Synaptobrevin (5578234), Aedes aegypti

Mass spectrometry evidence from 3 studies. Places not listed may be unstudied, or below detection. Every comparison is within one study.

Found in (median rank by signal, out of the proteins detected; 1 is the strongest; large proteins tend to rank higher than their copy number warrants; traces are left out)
Aag-2 cells (Aedes aegypti with Chikungunya virus)  #180 of 1300 (1 study)
Aag-2 cells  #310 of 1400 (1 study)
midgut  #1500 of 2900 (1 study)
testis (Aedes aegypti with Wolbachia pipientis)  #1600 of 2400 (1 study)